**CACTIN (Cactin) in Gallus gallus [E1BVV9]**

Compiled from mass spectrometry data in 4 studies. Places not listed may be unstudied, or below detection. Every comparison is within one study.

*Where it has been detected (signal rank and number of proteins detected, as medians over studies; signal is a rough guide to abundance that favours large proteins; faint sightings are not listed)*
- bursa of Fabricius (Gallus gallus with Reticuloendotheliosis virus)	no. 2700 of 5600 (1 study)
- DT40 cells	no. 3000 of 5100 (2 studies, 2700 to 3200)

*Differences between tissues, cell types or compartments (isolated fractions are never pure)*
- migrasomes (collagen) vs cell body — Gallus gallus embryo cells — 2.3-fold lower (n=3)
- migrasomes (trypsin) vs cell body — Gallus gallus embryo cells — 1.8-fold lower (n=2)